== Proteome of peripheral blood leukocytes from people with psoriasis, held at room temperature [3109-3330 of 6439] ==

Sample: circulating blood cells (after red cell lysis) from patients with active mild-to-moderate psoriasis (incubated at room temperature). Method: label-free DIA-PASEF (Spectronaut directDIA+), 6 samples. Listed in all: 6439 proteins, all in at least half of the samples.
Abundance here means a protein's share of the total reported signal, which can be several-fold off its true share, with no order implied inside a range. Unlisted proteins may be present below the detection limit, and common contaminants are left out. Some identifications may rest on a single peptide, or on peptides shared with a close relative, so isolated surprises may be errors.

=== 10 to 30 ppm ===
- A8MVJ9, Putative histone PARylation factor 1-like
- ABHD16A
- ACSS1
- ADO
- AGTPBP1
- AIG1
- ANO6
- AP4S1
- APH1B
- APLP2
- APPL2
- ARHGAP26
- ARIH1
- ARMC6
- ARRDC1
- BANK1
- BCL11B
- BCS1L
- BIRC2
- BLOC1S2
- BMX
- BRCC3
- BRI3BP
- BST2
- CA3
- CARS2
- CC2D1A
- CCR3
- CCR7
- CFH
- CHERP
- CHMP2B
- CHURC1-FNTB
- CLCC1
- CLEC4E
- CLN5
- COA3
- COMMD5
- CORO2A
- CPOX
- CRELD2
- CSNK1G2
- CSNK2A2
- CTPS2
- CUX1
- CYB5R2
- DAP
- DDX41
- DHODH
- DIS3
- DMAC2L
- DMAP1
- DPY19L1
- DYNC1LI2
- DYNLT1
- ELOVL5
- ELP3
- ENDOD1
- EPDR1
- ERI3
- ESAM
- EXOSC9
- F2
- FBXO4
- FECH
- FSIP2
- GALNT2
- GAPVD1
- GAS7
- GGA3
- GK
- GLS
- GMPR
- GNL1
- GRAMD1A
- GSKIP
- GZMB
- GZMK
- HLA-DPB1
- HLA-E
- HNMT
- HSPA4L
- HTATSF1
- IGKV3D-20
- IKBKG
- IQSEC1
- ISOC2
- ITM2B
- ITPA
- IVNS1ABP
- JAGN1
- JPT2
- JTB
- KAT8
- KIF13B
- LDLRAP1
- LPGAT1
- LRP1
- LRPAP1
- LSM14A
- LUC7L3
- LYSMD2
- MAN2A1
- MAP2K4
- MAP3K5
- MED8
- MEMO1
- METAP1
- MGAT1
- MGLL
- MIS12
- MSRA
- MSRB2
- MT-ND4
- MTX2
- MYCBP2
- MYO1E
- MZB1
- NADK2
- NAT1
- NBAS
- NDRG1
- NELFCD
- NFE2
- NIF3L1
- NIPBL
- NSUN5
- NTAN1
- NUP37
- PAN2
- PBRM1
- PDK1
- PDLIM2
- PDPR
- PELO
- PEX19
- PHF20L1
- PHF5A
- PIK3C3
- PIP4P1
- PLBD2
- PLCH1
- PLG
- PLS1
- PPP1R3D
- PPWD1
- PRKRA
- PRUNE1
- PSEN2
- PSMB5
- PXK
- RAB4A
- RASA2
- RBBP5
- RCOR1
- RFC4
- RFC5
- RFX1
- RNASEH2B
- RNF31
- RPA2
- RPL21
- RPL36A/RPL36AL
- SAE1
- SAMD9
- SBDS
- SDHC
- SELENOH
- SHTN1
- SIRT2
- SKIC8
- SLC3A2
- SLC4A1AP
- SLC67A1
- SLIRP
- SORT1
- SOS2
- SP110
- SRBD1
- STAM2
- STK17B
- STK38L
- SUMF2
- SUZ12
- TANK
- TDP1
- THOC2
- TIMM50
- TIMM9
- TK2
- TMEM97
- TMOD1
- TNIP1
- TOM1L2
- TOMM70
- TRAC
- TRAPPC10
- TRAPPC13
- TRAPPC9
- TRIM22
- TRIP12
- TRMT112
- TRPV2
- TUT7
- UBE2G2
- UBE2H
- UBE2Z
- UBR1
- USF1
- VCF1
- VIPAS39
- VKORC1
- VPS33B
- VPS37A
- VPS39
- WDR33
- WIPI2
- XRN1
- YME1L1
- ZC3H15
- ZC3H4
- ZNF107